## Protein ITPRID2 (Itprid2), Mus musculus

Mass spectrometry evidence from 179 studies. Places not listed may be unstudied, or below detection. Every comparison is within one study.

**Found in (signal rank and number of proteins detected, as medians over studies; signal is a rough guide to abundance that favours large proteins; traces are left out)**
• thoracic aorta [#1000 of 7900 (1 study)]
• glomeruli [#1300 of 9700 (1 study)]
• nucleus pulposus [#860 of 4300 (1 study)]
• colon epithelial cells [#1300 of 6800 (3 studies, 850 to 2600)]
• colon epithelium (Mus musculus with Citrobacter rodentium) [#1300 of 6300 (1 study)]
• saliva [#830 of 2700 (1 study)]
• pancreas [#1900 of 7400 (2 studies, 600 to 3200)]
• glomerulus [#1800 of 6200 (4 studies, 1300 to 2300)]
• peritoneal mast cells [#1600 of 4700 (1 study)]
• bEnd.3 cells [#1800 of 5600 (1 study)]
• mast cells [#2000 of 6600 (1 study)]
• gastric epithelial cells [#1700 of 4400 (1 study)]
• kidney glomerulus [#2500 of 8800 (1 study)]
• sciatic nerve [#2100 of 6400 (5 studies, 1500 to 3400)]
• hepatocytes [#2400 of 7100 (2 studies)]
• mesangial cells [#1700 of 3500 (1 study)]
• cecal submucosal edema [#1300 of 2100 (1 study)]
• hepatoma cells [#2800 of 8600 (1 study)]
• brown adipose tissue [#2300 of 5300 (6 studies, 1400 to 3100)]
• cerebral microvessels [#1500 of 2300 (1 study)]
• paw skin [#2700 of 6900 (2 studies, 2700 to 2800)]
• intestinal crypts [#2100 of 4100 (1 study)]
• liver sinusoidal endothelial cells [#2700 of 6500 (1 study)]
• glomerular endothelial cells [#2100 of 4000 (1 study)]
• MIN6 cells [#3100 of 8300 (1 study)]
• KP-1 cells [#2100 of 3600 (1 study)]
• forebrain [#3000 of 7600 (1 study)]
• visceral adipose tissue [#2800 of 6300 (2 studies, 1900 to 3700)]
• aorta [#2400 of 4600 (2 studies)]
• bone marrow-derived macrophages [#2800 of 6200 (6 studies, 2200 to 3600)]
• circle of Willis [#2300 of 4000 (1 study)]
• lung adenocarcinoma cells [#2700 of 5500 (1 study)]
• proximal colon [#2900 of 5900 (1 study)]
• brain endothelial cells [#2600 of 4900 (4 studies, 1000 to 3300)]
• peritoneal exudate cells [#2600 of 4700 (1 study)]
• ileum [#3000 of 6100 (1 study)]
• C2C12 cells [#3000 of 6100 (2 studies, 2400 to 3500)]
• stomach [#3400 of 7700 (3 studies, 3300 to 5100)]
• KPK cells [#2300 of 3700 (1 study)]
• intestinal epithelial cells [#3300 of 7300 (1 study)]
• B16-F10 cells [#3300 of 7400 (1 study)]
• kidney [#3000 of 5900 (16 studies, middle half 2400 to 3500)]
• induced regulatory T cells [#2400 of 3800 (1 study)]
• Hepa 1-6 cells [#3500 of 7800 (1 study)]
• podocytes [#3500 of 7400 (1 study)]
• liver endothelial cells [#2600 of 4100 (1 study)]
• liver [#3100 of 5900 (39 studies, middle half 2700 to 3800)]
• distal colon [#3200 of 6000 (1 study)]
• peritoneal macrophages [#3400 of 6800 (1 study)]
• NCU10K cells [#2500 of 3600 (1 study)]
• subcutaneous adipose tissue [#3900 of 8700 (1 study)]
• kidney tubules [#3300 of 6100 (2 studies)]
• RAW264.7 cells [#3200 of 5500 (2 studies, 3100 to 3300)]
• small intestine [#3100 of 5200 (1 study)]
• adipose tissue [#3600 of 6500 (1 study)]
• microglia [#3700 of 6700 (6 studies, 2800 to 4900)]
• MutuDC cells [#3600 of 6400 (1 study)]
• intestine [#4000 of 7600 (3 studies, 3100 to 5300)]
• immortalized bone marrow-derived macrophages [#3000 of 4400 (1 study)]
• small intestine epithelium [#3200 of 4900 (1 study)]
• fibroblasts [#4100 of 7900 (1 study)]
• Hoxb8 progenitor cells [#3200 of 4800 (1 study)]
• J774A.1 cells [#3700 of 5900 (1 study)]
• lung [#3800 of 6300 (3 studies, 2700 to 5400)]
• IMG microglial cells [#4300 of 7700 (2 studies, 3500 to 5000)]
• MEF cells [#3500 of 5100 (1 study)]
• cytotoxic T cells [#3800 of 6000 (1 study)]
• pancreatic cancer organoids [#3500 of 5100 (1 study)]
• BV-2 cells [#4200 of 7100 (2 studies, 3500 to 4800)]
• dorsal root ganglion [#4400 of 7900 (3 studies, 3300 to 4600)]
• CGR8 cells [#3900 of 6000 (1 study)]
• astrocytes [#4200 of 6800 (2 studies, 3300 to 5100)]
• E0771 cells [#4000 of 6000 (1 study)]
• colon [#4600 of 8200 (4 studies, 3200 to 5100)]
• embryonic fibroblasts [#4300 of 6900 (5 studies, 2000 to 5200)]
• diaphragm [#4000 of 6100 (1 study)]
• hematopoietic progenitor cells [#4200 of 6600 (1 study)]
• spleen [#4800 of 8400 (4 studies, 4500 to 5600)]
• brain [#5300 of 10000 (2 studies, 4300 to 6300)]
• B cells [#4600 of 7500 (1 study)]
• T cells [#4700 of 7400 (1 study)]
• pancreatic cancer cells [#4600 of 7100 (1 study)]
• large intestine [#4600 of 7300 (1 study)]
• spinal cord macrophages [#5000 of 8400 (1 study)]
• spinal cord [#4700 of 6900 (1 study)]
• spinal cord stem cell cultures [#5200 of 7700 (1 study)]
• blood progenitor cells [#5700 of 8300 (1 study)]

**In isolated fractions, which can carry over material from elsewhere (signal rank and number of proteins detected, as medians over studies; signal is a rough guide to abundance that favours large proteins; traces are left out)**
• brown adipose tissue, mitochondria [#1200 of 4300 (1 study)]
• brain microvessels, microvascular fragments [#1800 of 9100 (1 study)]
• C2C12 cells, nucleus [#1600 of 5800 (1 study)]

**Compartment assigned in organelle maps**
• endoplasmic reticulum and golgi apparatus (UniProt gives cytoplasm) [E14TG2a cells]

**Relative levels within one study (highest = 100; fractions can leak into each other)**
• kidney 100, liver 75, brain 42
• kidney 100, liver 94, stomach 78, small intestine 72, down to brain 24
• sciatic nerve 100, paw skin 84, dorsal root ganglion 42, dorsal spinal cord 18

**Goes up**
• LPS and IL-4 (24 h) vs naive, in CD19+ B cells sorted from lymph nodes of adult C57BL/6 mice: 1.7-fold (n=3)
• anti-CD40 + IL-4 (40 h) vs naive, in B cells purified from lymph nodes of adult C57BL/6 mice: 3.1-fold (n=3)
• anti-IgM + anti-CD40 + IL-4 (40 h) vs naive, in B cells purified from lymph nodes of adult C57BL/6 mice: 2.5-fold (n=3)
• anti-IgM + IL-4 (40 h) vs naive, in B cells purified from lymph nodes of adult C57BL/6 mice: 2.6-fold (n=3)
• Compound 27 Elovl1 inhibitor (5 days) vs vehicle, in cytoplasmic fraction of bone marrow cells from INR leukemic mice co-cultured with bone marrow endothelial cells: 1.8-fold (n=3)
• wild-type C. rodentium-attached cells (6 dpi) vs uninfected, in EpCAM+ colonic epithelial cells sorted from distal colon of C57BL/6 mice: 1.8-fold (n=3)
• CRM12 C. rodentium-attached cells (6 dpi) vs uninfected, in EpCAM+ colonic epithelial cells sorted from distal colon of C57BL/6 mice: 1.8-fold (n=3)
• C. rodentium-attached vs non-attached cells, wild-type infection at 6 dpi, in EpCAM+ colonic epithelial cells sorted from distal colon of C57BL/6 mice: 1.6-fold (n=3)
• C. rodentium-attached vs non-attached cells, CRM12 infection at 6 dpi, in EpCAM+ colonic epithelial cells sorted from distal colon of C57BL/6 mice: 1.5-fold (n=3)
• dietary restriction vs ad libitum feeding, in small intestinal crypts of young mice: 2-fold (n=4)
• cold (5 °C) vs thermoneutral (30 °C), 3 weeks, in subcutaneous white adipose tissue of male C57BL/6J mice: 1.9-fold (n=5)

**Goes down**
• high-fat diet vs normal chow diet, in interscapular brown adipose tissue of mice: 1.5-fold (n=4)
• 48 h of epiblast-like cell induction vs untreated, in mouse embryonic stem cells (E14TG2a) differentiated towards epiblast-like cells: quantified only in 0 min (n=4)
• liver-specific Lonp1 knockout vs wild type, in liver of mice: 1.5-fold (n=3)
• APP NL-G-F knock-in vs wild type, 12 months old, in CD11b-positive microglia isolated from cerebrum of mice: 1.8-fold (n=3)
• imiquimod with vehicle gel vs vehicle gel only, in back skin of adult mice: 1.6-fold (n=6)
• early diplotene vs late pachytene spermatocytes, in sorted male germ cells from mouse testis: quantified only in Late pachytene (n=3)

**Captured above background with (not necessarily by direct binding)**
• FLNc d18-21 pull-down vs FLNc d1-3 pull-down, in pull-downs with recombinant human FLNc domains from lysates of differentiated mouse C2 myotubes: quantified only in FLNc d18-21 bait (n=5)
• anti-GR pull-down vs IgG pull-down, in wild-type cells, in anti-GR ChIP pull-downs from mouse embryonic fibroblasts: quantified only in wild-type GR (n=3)
• BMAL1 pull-down vs IgG, nucleoplasmic fraction at ZT8, in pull-downs from nucleoplasmic fractions of livers of wild-type mice vs pull-downs from pooled nucleoplasmic and nucleolar fractions of livers of wild-type mice: 7-fold (n=4)
• BMAL1 pull-down vs IgG, nucleolar fraction at ZT8, in pull-downs from nucleolar fractions of livers of wild-type mice vs pull-downs from pooled nucleoplasmic and nucleolar fractions of livers of wild-type mice: 6-fold (n=4)
• BMAL1 pull-down vs IgG, nucleoplasmic fraction at ZT20, in pull-downs from nucleoplasmic fractions of livers of wild-type mice vs pull-downs from pooled nucleoplasmic and nucleolar fractions of livers of wild-type mice: 6.4-fold (n=4)
• BMAL1 pull-down vs IgG, nucleolar fraction at ZT20, in pull-downs from nucleolar fractions of livers of wild-type mice vs pull-downs from pooled nucleoplasmic and nucleolar fractions of livers of wild-type mice: 7-fold (n=4)
• TRF2 ChIP vs IgG ChIP, in ChIP pull-downs of crosslinked chromatin from mouse liver: 38-fold (n=4)

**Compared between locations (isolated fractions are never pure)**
• brain capillary fraction vs whole brain lysate, in Mus musculus: quantified only in brain capillaries (n=4)
• kidney vs brain, in Mus musculus: 2.3-fold higher (n=2)
• liver vs brain, in Mus musculus: 1.8-fold higher (n=2)
• sorted mast cells vs total peritoneal exudate cells, in Mus musculus: 2.5-fold higher (n=6)

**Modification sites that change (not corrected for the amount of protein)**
• S1051 phosphorylation (Q922B9): 32 °C vs 37 °C, both in 350 mOsm/l medium, in quiescent primary lung fibroblasts from mice, grown to confluence in culture: 1.5-fold lower (n=2)
• S1056 phosphorylation (Q922B9): chronic insulin vs untreated, both insulin-stimulated, in mouse 3T3-L1 adipocytes differentiated in culture: 1.6-fold higher (n=4)
• S1154 phosphorylation (Q922B9): BVD-523 vs no inhibitor, Erk1 R84S, day 3, in mouse NIH3T3 cell clones stably expressing human Erk1: 3.4-fold lower (n=3)
• S268 phosphorylation (Q922B9): long-acting glucagon analogue vs vehicle, chow diet, in liver of mice: 2-fold lower (n=4)
• S274 phosphorylation (Q922B9): dexamethasone vs untreated, both insulin-stimulated, in mouse 3T3-L1 adipocytes differentiated in culture: 2.9-fold higher (n=4)
• S326 phosphorylation (Q922B9): day 3 vs day 1 after plating, Erk1 R84H, in mouse NIH3T3 cell clones stably expressing human Erk1: 8.8-fold lower (n=3)
• S326 phosphorylation (Q922B9): BVD-523 vs no inhibitor, wild-type Erk1, day 3, in mouse NIH3T3 cell clones stably expressing human Erk1: 5.9-fold lower (n=3)
• S326 phosphorylation (Q922B9): BVD-523 vs no inhibitor, Erk1 R84S, day 3, in mouse NIH3T3 cell clones stably expressing human Erk1: 11-fold lower (n=3)
• S330 phosphorylation (Q922B9): BVD-523 vs no inhibitor, Erk1 R84S, day 3, in mouse NIH3T3 cell clones stably expressing human Erk1: 15-fold lower (n=3)
• S409 phosphorylation (Q922B9): human ULK1 re-expression vs vector control, both starved in HBSS, in ULK1/ULK2 double knockout mouse embryonic fibroblasts: 8.4-fold higher (n=5)
• S441 phosphorylation (Q922B9): 450 mOsm/l medium vs 350 mOsm/l control, both at 37 °C, in quiescent primary lung fibroblasts from mice, grown to confluence in culture: 1.5-fold lower (n=2)
• S441 phosphorylation (Q922B9): 32 °C vs 37 °C, both in 350 mOsm/l medium, in quiescent primary lung fibroblasts from mice, grown to confluence in culture: 1.6-fold lower (n=2)
• S465 phosphorylation (Q922B9): day 3 vs day 1 after plating, Erk1 R84H, in mouse NIH3T3 cell clones stably expressing human Erk1: 2.1-fold lower (n=3)
• S640 phosphorylation (Q922B9): day 3 vs day 1 after plating, Erk1 R84H, in mouse NIH3T3 cell clones stably expressing human Erk1: 1.8-fold higher (n=3)
• S643 phosphorylation (Q922B9): antimycin A vs untreated, both insulin-stimulated, in mouse 3T3-L1 adipocytes differentiated in culture: 1.8-fold lower (n=4)
• S643 phosphorylation (Q922B9): ruxolitinib and EPO vs EPO alone, wild-type JAK2, in mouse Ba/F3 pro-B cells expressing JAK2: quantified only in WT RUX+EPO (n=4)
• S643 phosphorylation (Q922B9): day 3 vs day 1 after plating, Erk1 R84H, in mouse NIH3T3 cell clones stably expressing human Erk1: 3.3-fold higher (n=3)
• S667 phosphorylation (Q922B9): 4OHT induction of cRAF-ErT2 (2 h) vs non-induced, both with DMSO, in Erk1-knockout, Erk2-null mouse embryonic stem cells expressing analogue-sensitive Erk2 Q103A and inducible cRAF-ErT2: 2-fold higher (n=3)
• S667 phosphorylation (Q922B9): Fgfr2 lacking exon 18 overexpression vs GFP, in mouse NMuMG mammary epithelial cells stably expressing the indicated construct: 2.1-fold higher (n=4)
• S736 phosphorylation (Q922B9): day 3 vs day 1 after plating, wild-type Erk1, in mouse NIH3T3 cell clones stably expressing human Erk1: 2.6-fold higher (n=3)
• S736 phosphorylation (Q922B9): Fgfr2 lacking exon 18 overexpression vs GFP, in mouse NMuMG mammary epithelial cells stably expressing the indicated construct: quantified only in Fgfr2-dE18 (n=4)
• S738 phosphorylation (Q922B9): 72 h of epiblast-like cell induction vs untreated, in mouse embryonic stem cells (E14TG2a) differentiated towards epiblast-like cells: 3.6-fold lower (n=4)
• S738 phosphorylation (Q922B9): 32 °C vs 37 °C, both in 350 mOsm/l medium, in quiescent primary lung fibroblasts from mice, grown to confluence in culture: 1.4-fold lower (n=2)
• S745 phosphorylation (Q922B9): dexamethasone vs untreated, both insulin-stimulated, in mouse 3T3-L1 adipocytes differentiated in culture: 2.2-fold lower (n=4)
• S745 phosphorylation (Q922B9): 72 h of epiblast-like cell induction vs untreated, in mouse embryonic stem cells (E14TG2a) differentiated towards epiblast-like cells: 4.7-fold lower (n=4)
• S758 phosphorylation (Q922B9): Fgfr2 lacking exon 18 vs full-length Fgfr2, in mouse NMuMG mammary epithelial cells stably expressing the indicated construct: 1.6-fold higher (n=4)
• S90 phosphorylation (Q922B9): quizartinib (24 h) vs untreated, in mouse Ba/F3 cells expressing FLT3-ITD with the insertion in the juxtamembrane domain: 1.5-fold higher (n=4)
• S90 phosphorylation (Q922B9): 4OHT induction of cRAF-ErT2 (2 h) vs non-induced, both with DMSO, in Erk1-knockout, Erk2-null mouse embryonic stem cells expressing analogue-sensitive Erk2 Q103A and inducible cRAF-ErT2: 2-fold higher (n=3)
• S90 phosphorylation (Q922B9): 32 °C vs 37 °C, both in 350 mOsm/l medium, in quiescent primary lung fibroblasts from mice, grown to confluence in culture: 1.3-fold lower (n=2)
• S90 phosphorylation (Q922B9): Fgfr2 lacking exon 18 overexpression vs GFP, in mouse NMuMG mammary epithelial cells stably expressing the indicated construct: 2.2-fold higher (n=4)
• T1149 phosphorylation (Q922B9): dexamethasone vs untreated, both insulin-stimulated, in mouse 3T3-L1 adipocytes differentiated in culture: 2.5-fold higher (n=4)
• T275 phosphorylation (Q922B9): dexamethasone vs untreated, both insulin-stimulated, in mouse 3T3-L1 adipocytes differentiated in culture: 2.8-fold higher (n=4)
• T85 phosphorylation (Q922B9): LY2090314 (100 nM, 20 min) vs DMSO, in mouse 3T3-L1 adipocytes differentiated in culture: quantified only in DMSO control (n=4)